## Membrane protein insertase YidC (yidC) in Bacteroides thetaiotaomicron

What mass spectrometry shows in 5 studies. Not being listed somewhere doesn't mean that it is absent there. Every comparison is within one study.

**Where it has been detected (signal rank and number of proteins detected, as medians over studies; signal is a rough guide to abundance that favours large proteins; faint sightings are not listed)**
cultured cells; #830 of 1900 (4 studies, 700 to 1000)
cultured cells (Bacteroides thetaiotaomicron with Agathobacter rectalis); #1300 of 2000 (1 study)

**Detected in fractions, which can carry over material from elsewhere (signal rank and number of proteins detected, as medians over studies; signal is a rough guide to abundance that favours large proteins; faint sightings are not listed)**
cultured cells, membranes; #120 of 3200 (1 study)

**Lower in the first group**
whole cells of Bacteroides thetaiotaomicron VPI-5482 | rokA (glucokinase) deletion vs wild type | 1.5x (n=5)